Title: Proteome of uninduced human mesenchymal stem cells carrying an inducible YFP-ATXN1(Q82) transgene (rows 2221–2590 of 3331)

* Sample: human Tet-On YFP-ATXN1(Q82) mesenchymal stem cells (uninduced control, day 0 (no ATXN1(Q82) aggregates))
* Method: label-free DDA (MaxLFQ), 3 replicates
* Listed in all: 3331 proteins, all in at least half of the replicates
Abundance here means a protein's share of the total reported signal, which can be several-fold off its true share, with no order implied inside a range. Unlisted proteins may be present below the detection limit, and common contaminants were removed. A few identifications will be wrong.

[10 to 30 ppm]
* AACS Acetoacetyl-CoA synthetase [Q86V21]
* ABCC1 Multidrug resistance-associated protein 1 [P33527]
* ABHD12 Lysophosphatidylserine lipase ABHD12 [Q8N2K0]
* ACACA Acetyl-CoA carboxylase 1 [Q13085]
* ACAP2 Arf-GAP with coiled-coil, ANK repeat and PH domain-containing protein 2 [Q15057]
* ACSL1 Long-chain-fatty-acid--CoA ligase 1 [P33121]
* ACTA1 Actin, alpha skeletal muscle [P68133]
* ADA Adenosine deaminase [P00813]
* ADAM10 Disintegrin and metalloproteinase domain-containing protein 10 [O14672]
* ADAM9 Disintegrin and metalloproteinase domain-containing protein 9 [Q13443]
* AGTRAP Type-1 angiotensin II receptor-associated protein [Q6RW13]
* AIDA Axin interactor, dorsalization-associated protein [Q96BJ3]
* AK4 Adenylate kinase 4, mitochondrial [P27144]
* AKR1C1/AKR1C2 Aldo-keto reductase family 1 member C1 [Q04828]
* AKT1S1 Proline-rich AKT1 substrate 1 [Q96B36]
* ALG2 Alpha-1,3/1,6-mannosyltransferase ALG2 [Q9H553]
* AMPD3 AMP deaminase 3 [Q01432]
* ANKRD13A Ankyrin repeat domain-containing protein 13A [Q8IZ07]
* APOO MICOS complex subunit MIC26 [Q9BUR5]
* APOOL MICOS complex subunit MIC27 [Q6UXV4]
* ARFGAP2 ADP-ribosylation factor GTPase-activating protein 2 [Q8N6H7]
* ARFGEF2 Brefeldin A-inhibited guanine nucleotide-exchange protein 2 [Q9Y6D5]
* ARIH1 E3 ubiquitin-protein ligase ARIH1 [Q9Y4X5]
* ARL8A ADP-ribosylation factor-like protein 8A [Q96BM9]
* ARMCX1 Armadillo repeat-containing X-linked protein 1 [Q9P291]
* ASCC2 Activating signal cointegrator 1 complex subunit 2 [Q9H1I8]
* ATAD1 Outer mitochondrial transmembrane helix translocase [Q8NBU5]
* ATG3 Ubiquitin-like-conjugating enzyme ATG3 [Q9NT62]
* ATP6V1F V-type proton ATPase subunit F [Q16864]
* B3GLCT Beta-1,3-glucosyltransferase [Q6Y288]
* BAK1 Bcl-2 homologous antagonist/killer [Q16611]
* BCAR1 Breast cancer anti-estrogen resistance protein 1 [P56945]
* BCL2L13 Bcl-2-like protein 13 [Q9BXK5]
* BDH2 Dehydrogenase/reductase SDR family member 6 [Q9BUT1]
* BROX BRO1 domain-containing protein BROX [Q5VW32]
* BYSL Bystin [Q13895]
* C11orf54 Ester hydrolase C11orf54 [Q9H0W9]
* C1orf198 Uncharacterized protein C1orf198 [Q9H425]
* CACNA2D1 Voltage-dependent calcium channel subunit alpha-2/delta-1 [P54289]
* CAMK2G Calcium/calmodulin-dependent protein kinase type II subunit gamma [Q13555]
* CASK Peripheral plasma membrane protein CASK [O14936]
* CCAR1 Cell division cycle and apoptosis regulator protein 1 [Q8IX12]
* CDK5 Cyclin-dependent kinase 5 [Q00535]
* CELF1 CUGBP Elav-like family member 1 [Q92879]
* CFAP20 Cilia- and flagella-associated protein 20 [Q9Y6A4]
* CHD4 Chromodomain-helicase-DNA-binding protein 4 [Q14839]
* CHID1 Chitinase domain-containing protein 1 [Q9BWS9]
* CHMP1A Charged multivesicular body protein 1a [Q9HD42]
* CHMP2B Charged multivesicular body protein 2b [Q9UQN3]
* CHMP6 Charged multivesicular body protein 6 [Q96FZ7]
* CIAO2B Cytosolic iron-sulfur assembly component 2B [Q9Y3D0]
* CISD1 CDGSH iron-sulfur domain-containing protein 1 [Q9NZ45]
* CLASP1 CLIP-associating protein 1 [Q7Z460]
* CLIC3 Chloride intracellular channel protein 3 [O95833]
* CNPY3 Protein canopy homolog 3 [Q9BT09]
* COASY Bifunctional coenzyme A synthase [Q13057]
* COG7 Conserved oligomeric Golgi complex subunit 7 [P83436]
* COL11A1 Collagen alpha-1(XI) chain [P12107]
* COMMD3 COMM domain-containing protein 3 [Q9UBI1]
* COMMD4 COMM domain-containing protein 4 [Q9H0A8]
* COMMD8 COMM domain-containing protein 8 [Q9NX08]
* COPS7B COP9 signalosome complex subunit 7b [Q9H9Q2]
* COX20 Cytochrome c oxidase assembly protein COX20, mitochondrial [Q5RI15]
* CPSF7 Cleavage and polyadenylation specificity factor subunit 7 [Q8N684]
* CPT2 Carnitine O-palmitoyltransferase 2, mitochondrial [P23786]
* CRAT Carnitine O-acetyltransferase [P43155]
* CSTF1 Cleavage stimulation factor subunit 1 [Q05048]
* CTBP1 C-terminal-binding protein 1 [Q13363]
* CTH Cystathionine gamma-lyase [P32929]
* CTNNA2 Catenin alpha-2 [P26232]
* CUL4A Cullin-4A [Q13619]
* CYBC1 Cytochrome b-245 chaperone 1 [Q9BQA9]
* CYBRD1 Plasma membrane ascorbate-dependent reductase CYBRD1 [Q53TN4]
* DCUN1D1 DCN1-like protein 1 [Q96GG9]
* DDX18 ATP-dependent RNA helicase DDX18 [Q9NVP1]
* DERA Deoxyribose-phosphate aldolase [Q9Y315]
* DFFA DNA fragmentation factor subunit alpha [O00273]
* DHX29 ATP-dependent RNA helicase DHX29 [Q7Z478]
* DLG1 Disks large homolog 1 [Q12959]
* DNAJC5 DnaJ homolog subfamily C member 5 [Q9H3Z4]
* DNAJC7 DnaJ homolog subfamily C member 7 [Q99615]
* DNAJC8 DnaJ homolog subfamily C member 8 [O75937]
* DOHH Deoxyhypusine hydroxylase [Q9BU89]
* DPM3 Dolichol-phosphate mannosyltransferase subunit 3 [Q9P2X0]
* DPY30 Protein dpy-30 homolog [Q9C005]
* DR1 Protein Dr1 [Q01658]
* EBNA1BP2 Probable rRNA-processing protein EBP2 [Q99848]
* EBP 3-beta-hydroxysteroid-Delta(8),Delta(7)-isomerase [Q15125]
* ECHDC1 Ethylmalonyl-CoA decarboxylase [Q9NTX5]
* EIF2B3 Translation initiation factor eIF2B subunit gamma [Q9NR50]
* EIF2B4 Translation initiation factor eIF2B subunit delta [Q9UI10]
* ELMOD2 ELMO domain-containing protein 2 [Q8IZ81]
* EML2 Echinoderm microtubule-associated protein-like 2 [O95834]
* ERGIC2 Endoplasmic reticulum-Golgi intermediate compartment protein 2 [Q96RQ1]
* EXOC1 Exocyst complex component 1 [Q9NV70]
* EXOC3 Exocyst complex component 3 [O60645]
* EXOC8 Exocyst complex component 8 [Q8IYI6]
* FAM114A2 Protein FAM114A2 [Q9NRY5]
* FAM50A Protein FAM50A [Q14320]
* FAM98B Protein FAM98B [Q52LJ0]
* FBN1 Fibrillin-1 [P35555]
* FKBP15 FK506-binding protein 15 [Q5T1M5]
* FTSJ3 pre-rRNA 2'-O-ribose RNA methyltransferase FTSJ3 [Q8IY81]
* GABARAPL2 Gamma-aminobutyric acid receptor-associated protein-like 2 [P60520]
* GAK Cyclin-G-associated kinase [O14976]
* GAMT Guanidinoacetate N-methyltransferase [Q14353]
* GCDH Glutaryl-CoA dehydrogenase, mitochondrial [Q92947]
* GLIPR2 Golgi-associated plant pathogenesis-related protein 1 [Q9H4G4]
* GMIP GEM-interacting protein [Q9P107]
* GNAQ Guanine nucleotide-binding protein G(q) subunit alpha [P50148]
* GNB4 Guanine nucleotide-binding protein subunit beta-4 [Q9HAV0]
* GNE Bifunctional UDP-N-acetylglucosamine 2-epimerase/N-acetylmannosamine kinase [Q9Y223]
* GOLGA5 Golgin subfamily A member 5 [Q8TBA6]
* GOLM2 Protein GOLM2 [Q6P4E1]
* GPAA1 GPI-anchor transamidase component GPAA1 [O43292]
* HCCS Holocytochrome c-type synthase [P53701]
* HNRNPLL Heterogeneous nuclear ribonucleoprotein L-like [Q8WVV9]
* HSD17B11 Estradiol 17-beta-dehydrogenase 11 [Q8NBQ5]
* HSPA13 Heat shock 70 kDa protein 13 [P48723]
* HSPB8 Heat shock protein beta-8 [Q9UJY1]
* HYI Putative hydroxypyruvate isomerase [Q5T013]
* IDH3G Isocitrate dehydrogenase [NAD] subunit gamma, mitochondrial [P51553]
* IFT27 Intraflagellar transport protein 27 homolog [Q9BW83]
* IGBP1 Immunoglobulin-binding protein 1 [P78318]
* IKBKG NF-kappa-B essential modulator [Q9Y6K9]
* IMPDH1 Inosine-5'-monophosphate dehydrogenase 1 [P20839]
* ITGA6 Integrin alpha-6 [P23229]
* KANK2 KN motif and ankyrin repeat domain-containing protein 2 [Q63ZY3]
* KDELR3 ER lumen protein-retaining receptor 3 [O43731]
* KIF2A Kinesin-like protein KIF2A [O00139]
* KIFBP KIF-binding protein [Q96EK5]
* KLC2 Kinesin light chain 2 [Q9H0B6]
* KRT7 Keratin, type II cytoskeletal 7 [P08729]
* LNPK Endoplasmic reticulum junction formation protein lunapark [Q9C0E8]
* LRRC40 Leucine-rich repeat-containing protein 40 [Q9H9A6]
* LRRFIP2 Leucine-rich repeat flightless-interacting protein 2 [Q9Y608]
* LSM1 U6 snRNA-associated Sm-like protein LSm1 [O15116]
* LSM8 U6 snRNA-associated Sm-like protein LSm8 [O95777]
* M0QYT0 RRM domain-containing protein
* MARCHF5 E3 ubiquitin-protein ligase MARCHF5 [Q9NX47]
* MCRIP1 Mapk-regulated corepressor-interacting protein 1 [C9JLW8]
* MEST Mesoderm-specific transcript homolog protein [Q5EB52]
* MFF Mitochondrial fission factor [Q9GZY8]
* MFSD10 Major facilitator superfamily domain-containing protein 10 [Q14728]
* MIA3 Transport and Golgi organization protein 1 homolog [Q5JRA6]
* MICOS13 MICOS complex subunit MIC13 [Q5XKP0]
* MMUT Methylmalonyl-CoA mutase, mitochondrial [P22033]
* MPC2 Mitochondrial pyruvate carrier 2 [O95563]
* MPDZ Multiple PDZ domain protein [O75970]
* MRPL11 Large ribosomal subunit protein uL11m [Q9Y3B7]
* MRPL14 Large ribosomal subunit protein uL14m [Q6P1L8]
* MRPL15 Large ribosomal subunit protein uL15m [Q9P015]
* MRPL17 Large ribosomal subunit protein bL17m [Q9NRX2]
* MRPL3 Large ribosomal subunit protein uL3m [P09001]
* MRPL44 Large ribosomal subunit protein mL44 [Q9H9J2]
* MRPL45 Large ribosomal subunit protein mL45 [Q9BRJ2]
* MRPL49 Large ribosomal subunit protein mL49 [Q13405]
* MRPL50 Large ribosomal subunit protein mL50 [Q8N5N7]
* MRPL58 Large ribosomal subunit protein mL62 [Q14197]
* MRPS22 Small ribosomal subunit protein mS22 [P82650]
* MRPS23 Small ribosomal subunit protein mS23 [Q9Y3D9]
* MRPS27 Small ribosomal subunit protein mS27 [Q92552]
* MRPS34 Small ribosomal subunit protein mS34 [P82930]
* MT-CO1 Cytochrome c oxidase subunit 1 [P00395]
* MTREX Exosome RNA helicase MTR4 [P42285]
* MVD Diphosphomevalonate decarboxylase [P53602]
* MYO3A Myosin-IIIa [Q8NEV4]
* NAA25 N-alpha-acetyltransferase 25, NatB auxiliary subunit [Q14CX7]
* NAT10 RNA cytidine acetyltransferase [Q9H0A0]
* NBAS NBAS subunit of NRZ tethering complex [A2RRP1]
* NCBP1 Nuclear cap-binding protein subunit 1 [Q09161]
* NDRG3 Protein NDRG3 [Q9UGV2]
* NDUFA12 NADH dehydrogenase [ubiquinone] 1 alpha subcomplex subunit 12 [Q9UI09]
* NDUFA2 NADH dehydrogenase [ubiquinone] 1 alpha subcomplex subunit 2 [O43678]
* NDUFB5 NADH dehydrogenase [ubiquinone] 1 beta subcomplex subunit 5, mitochondrial [O43674]
* NDUFB7 NADH dehydrogenase [ubiquinone] 1 beta subcomplex subunit 7 [P17568]
* NEMF Ribosome quality control complex subunit NEMF [O60524]
* NHLRC2 NHL repeat-containing protein 2 [Q8NBF2]
* NHP2 H/ACA ribonucleoprotein complex subunit 2 [Q9NX24]
* NIFK MKI67 FHA domain-interacting nucleolar phosphoprotein [Q9BYG3]
* NOLC1 Nucleolar and coiled-body phosphoprotein 1 [Q14978]
* NPEPL1 Probable aminopeptidase NPEPL1 [Q8NDH3]
* NRP2 Neuropilin-2 [O60462]
* NTMT1 N-terminal Xaa-Pro-Lys N-methyltransferase 1 [Q9BV86]
* NUFIP2 FMR1-interacting protein NUFIP2 [Q7Z417]
* NUP133 Nuclear pore complex protein Nup133 [Q8WUM0]
* NUP160 Nuclear pore complex protein Nup160 [Q12769]
* NUP214 Nuclear pore complex protein Nup214 [P35658]
* NUP54 Nucleoporin p54 [Q7Z3B4]
* OCC1 Overexpressed in colon carcinoma 1 protein [Q8TAD7]
* OSBPL3 Oxysterol-binding protein-related protein 3 [Q9H4L5]
* OSTF1 Osteoclast-stimulating factor 1 [Q92882]
* OVCA2 Esterase OVCA2 [Q8WZ82]
* PCM1 Pericentriolar material 1 protein [Q15154]
* PDCD11 Protein RRP5 homolog [Q14690]
* PDHX Pyruvate dehydrogenase protein X component, mitochondrial [O00330]
* PDPR Pyruvate dehydrogenase phosphatase regulatory subunit, mitochondrial [Q8NCN5]
* PELO Protein pelota homolog [Q9BRX2]
* PES1 Pescadillo homolog [O00541]
* PEX14 Peroxisomal membrane protein PEX14 [O75381]
* PEX19 Peroxisomal biogenesis factor 19 [P40855]
* PGAM5 Serine/threonine-protein phosphatase PGAM5, mitochondrial [Q96HS1]
* PGP Glycerol-3-phosphate phosphatase [A6NDG6]
* PIEZO1 Piezo-type mechanosensitive ion channel component 1 [Q92508]
* PIGS GPI-anchor transamidase component PIGS [Q96S52]
* PLA2G15 Lysosomal phospholipase A and acyltransferase [Q8NCC3]
* PNN Pinin [Q9H307]
* PNPT1 Polyribonucleotide nucleotidyltransferase 1, mitochondrial [Q8TCS8]
* POGLUT1 Protein O-glucosyltransferase 1 [Q8NBL1]
* POLDIP2 Polymerase delta-interacting protein 2 [Q9Y2S7]
* POLR2B DNA-directed RNA polymerase II subunit RPB2 [P30876]
* POLR2E DNA-directed RNA polymerases I, II, and III subunit RPABC1 [P19388]
* POLR2H DNA-directed RNA polymerases I, II, and III subunit RPABC3 [P52434]
* PPIF Peptidyl-prolyl cis-trans isomerase F, mitochondrial [P30405]
* PPM1F Protein phosphatase 1F [P49593]
* PPM1G Protein phosphatase 1G [O15355]
* PPP2R5E Serine/threonine-protein phosphatase 2A 56 kDa regulatory subunit epsilon isoform [Q16537]
* PRKCI Protein kinase C iota type [P41743]
* PTCD3 Small ribosomal subunit protein mS39 [Q96EY7]
* PTP4A2 Protein tyrosine phosphatase type IVA 2 [Q12974]
* PUM3 Pumilio homolog 3 [Q15397]
* PWP1 Periodic tryptophan protein 1 homolog [Q13610]
* Q6ZSR9 Uncharacterized protein FLJ45252
* RAB34 Ras-related protein Rab-34 [Q9BZG1]
* RAB3B Ras-related protein Rab-3B [P20337]
* RAB4A Ras-related protein Rab-4A [P20338]
* RAB9A Ras-related protein Rab-9A [P51151]
* RAP1A Ras-related protein Rap-1A [P62834]
* RAP2C Ras-related protein Rap-2c [Q9Y3L5]
* RBMS2 RNA-binding motif, single-stranded-interacting protein 2 [Q15434]
* RCC1 Regulator of chromosome condensation [P18754]
* RELCH RAB11-binding protein RELCH [Q9P260]
* RETREG3 Reticulophagy regulator 3 [Q86VR2]
* RIPK1 Receptor-interacting serine/threonine-protein kinase 1 [Q13546]
* RMDN3 Regulator of microtubule dynamics protein 3 [Q96TC7]
* RP2 Protein XRP2 [O75695]
* RPA1 Replication protein A 70 kDa DNA-binding subunit [P27694]
* RRAGA/RRAGB Ras-related GTP-binding protein A [Q7L523]
* RRAS2 Ras-related protein R-Ras2 [P62070]
* RUFY1 RUN and FYVE domain-containing protein 1 [Q96T51]
* SAMHD1 Deoxynucleoside triphosphate triphosphohydrolase SAMHD1 [Q9Y3Z3]
* SART3 Spliceosome associated factor 3, U4/U6 recycling protein [Q15020]
* SCOC Short coiled-coil protein [Q9UIL1]
* SCRIB Protein scribble homolog [Q14160]
* SEH1L Nucleoporin SEH1 [Q96EE3]
* SELENOF Selenoprotein F [O60613]
* SEPTIN10 Septin-10 [Q9P0V9]
* SERINC1 Serine incorporator 1 [Q9NRX5]
* SETD3 Actin-histidine N-methyltransferase [Q86TU7]
* SF3A2 Splicing factor 3A subunit 2 [Q15428]
* SGCD Delta-sarcoglycan [Q92629]
* SGTB Small glutamine-rich tetratricopeptide repeat-containing protein beta [Q96EQ0]
* SH2D4A SH2 domain-containing protein 4A [Q9H788]
* SLC33A1 Acetyl-coenzyme A transporter 1 [O00400]
* SLC39A14 Metal cation symporter ZIP14 [Q15043]
* SLC44A2 Choline transporter-like protein 2 [Q8IWA5]
* SLC4A7 Sodium bicarbonate cotransporter 3 [Q9Y6M7]
* SLC7A1 High affinity cationic amino acid transporter 1 [P30825]
* SMPD1 Sphingomyelin phosphodiesterase [P17405]
* SNCA Alpha-synuclein [P37840]
* SORBS3 Vinexin [O60504]
* SPRYD7 SPRY domain-containing protein 7 [Q5W111]
* SRPK1 SRSF protein kinase 1 [Q96SB4]
* SRSF10 Serine/arginine-rich splicing factor 10 [O75494]
* SRSF11 Serine/arginine-rich splicing factor 11 [Q05519]
* STIM1 Stromal interaction molecule 1 [Q13586]
* STK10 Serine/threonine-protein kinase 10 [O94804]
* STK38 Serine/threonine-protein kinase 38 [Q15208]
* STX4 Syntaxin-4 [Q12846]
* SUMO1 Small ubiquitin-related modifier 1 [P63165]
* SYNPO Synaptopodin [Q8N3V7]
* TAPBP Tapasin [O15533]
* TBC1D15 TBC1 domain family member 15 [Q8TC07]
* TBC1D17 TBC1 domain family member 17 [Q9HA65]
* TBL1XR1/TBL1X/TBL1Y F-box-like/WD repeat-containing protein TBL1XR1 [Q9BZK7]
* TCERG1 Transcription elongation regulator 1 [O14776]
* TFAM Transcription factor A, mitochondrial [Q00059]
* THBS2 Thrombospondin-2 [P35442]
* THOC2 THO complex subunit 2 [Q8NI27]
* TMA7/TMA7B Translation machinery-associated protein 7 [Q9Y2S6]
* TMED3 Transmembrane emp24 domain-containing protein 3 [Q9Y3Q3]
* TMEM245 Transmembrane protein 245 [Q9H330]
* TMX2 Thioredoxin-related transmembrane protein 2 [Q9Y320]
* TMX4 Thioredoxin-related transmembrane protein 4 [Q9H1E5]
* TNFSF4 Tumor necrosis factor ligand superfamily member 4 [P23510]
* TOR1A Torsin-1A [O14656]
* TRADD Tumor necrosis factor receptor type 1-associated DEATH domain protein [Q15628]
* TRIM32 E3 ubiquitin-protein ligase TRIM32 [Q13049]
* TRIP11 Thyroid receptor-interacting protein 11 [Q15643]
* TSFM Elongation factor Ts, mitochondrial [P43897]
* TSPAN6 Tetraspanin-6 [O43657]
* TUBA4A Tubulin alpha-4A chain [P68366]
* TUBG1/TUBG2 Tubulin gamma-1 chain [P23258]
* TUSC3 Dolichyl-diphosphooligosaccharide--protein glycosyltransferase subunit TUSC3 [Q13454]
* TWSG1 Twisted gastrulation protein homolog 1 [Q9GZX9]
* TXNDC9 Thioredoxin domain-containing protein 9 [O14530]
* TXNRD2 Thioredoxin reductase 2, mitochondrial [Q9NNW7]
* U2SURP U2 snRNP-associated SURP motif-containing protein [O15042]
* UBE2V2 Ubiquitin-conjugating enzyme E2 variant 2 [Q15819]
* UBE3C Ubiquitin-protein ligase E3C [Q15386]
* UBTF Nucleolar transcription factor 1 [P17480]
* UCHL5 Ubiquitin carboxyl-terminal hydrolase isozyme L5 [Q9Y5K5]
* UGGT2 UDP-glucose:glycoprotein glucosyltransferase 2 [Q9NYU1]
* URM1 Ubiquitin-related modifier 1 [Q9BTM9]
* VASN Vasorin [Q6EMK4]
* VAT1L Synaptic vesicle membrane protein VAT-1 homolog-like [Q9HCJ6]
* VKORC1L1 Vitamin K epoxide reductase complex subunit 1-like protein 1 [Q8N0U8]
* VPS26C Vacuolar protein sorting-associated protein 26C [O14972]
* VPS33A Vacuolar protein sorting-associated protein 33A [Q96AX1]
* VPS35L VPS35 endosomal protein-sorting factor-like [Q7Z3J2]
* VPS51 Vacuolar protein sorting-associated protein 51 homolog [Q9UID3]
* WASH3P/WASH2P/WASHC1/… Putative WAS protein family homolog 3 [C4AMC7]
* WASHC2A/WASHC2C WASH complex subunit 2A [Q641Q2]
* WASHC4 WASH complex subunit 4 [Q2M389]
* WBP2 WW domain-binding protein 2 [Q969T9]
* WDR11 WD repeat-containing protein 11 [Q9BZH6]
* WDR18 WD repeat-containing protein 18 [Q9BV38]
* WNK1 Serine/threonine-protein kinase WNK1 [Q9H4A3]
* YARS2 Tyrosine--tRNA ligase, mitochondrial [Q9Y2Z4]
* YIF1B Protein YIF1B [Q5BJH7]
* ZC3H15 Zinc finger CCCH domain-containing protein 15 [Q8WU90]
* ZC3HAV1 Zinc finger CCCH-type antiviral protein 1 [Q7Z2W4]
* ZFPL1 Zinc finger protein-like 1 [O95159]
* ZNF326 DBIRD complex subunit ZNF326 [Q5BKZ1]

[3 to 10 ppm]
* ALDH1L1 Cytosolic 10-formyltetrahydrofolate dehydrogenase [O75891]
* ARHGEF7 Rho guanine nucleotide exchange factor 7 [Q14155]
* BCAT2 Branched-chain-amino-acid aminotransferase, mitochondrial [O15382]
* BCCIP BRCA2 and CDKN1A-interacting protein [Q9P287]
* BPGM Bisphosphoglycerate mutase [P07738]
* CCND1 G1/S-specific cyclin-D1 [P24385]
* CDH11 Cadherin-11 [P55287]
* CHCHD2/CHCHD2P9 Coiled-coil-helix-coiled-coil-helix domain-containing protein 2 [Q9Y6H1]
* COG2 Conserved oligomeric Golgi complex subunit 2 [Q14746]
* COMMD2 COMM domain-containing protein 2 [Q86X83]
* COMMD6 COMM domain-containing protein 6 [Q7Z4G1]
* CTBP2 C-terminal-binding protein 2 [P56545]
* DCPS m7GpppX diphosphatase [Q96C86]
* DPP9 Dipeptidyl peptidase 9 [Q86TI2]
* EXOC6B Exocyst complex component 6B [Q9Y2D4]
* FOCAD Focadhesin [Q5VW36]
* H1-0 Histone H1.0 [P07305]
* HTRA2 Serine protease HTRA2, mitochondrial [O43464]
* LIN7C/LIN7A Protein lin-7 homolog C [Q9NUP9]
* MAP2K4 Dual specificity mitogen-activated protein kinase kinase 4 [P45985]
* MFSD1 Lysosomal dipeptide transporter MFSD1 [Q9H3U5]
* MICAL2 [F-actin]-monooxygenase MICAL2 [O94851]
* MRPL47 Large ribosomal subunit protein uL29m [Q9HD33]
* MT-ND4 NADH-ubiquinone oxidoreductase chain 4 [P03905]
* NIF3L1 NIF3-like protein 1 [Q9GZT8]
* NOL3 Nucleolar protein 3 [O60936]
* NOP10 H/ACA ribonucleoprotein complex subunit 3 [Q9NPE3]
* PDGFRB Platelet-derived growth factor receptor beta [P09619]
* PDP1 [Pyruvate dehydrogenase [acetyl-transferring]]-phosphatase 1, mitochondrial [Q9P0J1]
* PLEKHO2 Pleckstrin homology domain-containing family O member 2 [Q8TD55]
* PRKACB cAMP-dependent protein kinase catalytic subunit beta [P22694]
* RAB11FIP1/RAB11FIP2 Rab11 family-interacting protein 1 [Q6WKZ4]
* RABGGTB Geranylgeranyl transferase type-2 subunit beta [P53611]
* SF3B4 Splicing factor 3B subunit 4 [Q15427]
* SNX18 Sorting nexin-18 [Q96RF0]
* SRR Serine racemase [Q9GZT4]
* STRN Striatin [O43815]
* SYNJ2BP Synaptojanin-2-binding protein [P57105]
* TCEAL3/TCEAL5/TCEAL6 Transcription elongation factor A protein-like 3 [Q969E4]
* TIMM8A Mitochondrial import inner membrane translocase subunit Tim8 A [O60220]
* TMEM30A Cell cycle control protein 50A [Q9NV96]
* TOR4A Torsin-4A [Q9NXH8]
* UBE2O (E3-independent) E2 ubiquitin-conjugating enzyme [Q9C0C9]
* VPS25 Vacuolar protein-sorting-associated protein 25 [Q9BRG1]
* VTI1A Vesicle transport through interaction with t-SNAREs homolog 1A [Q96AJ9]
* ZW10 Centromere/kinetochore protein zw10 homolog [O43264]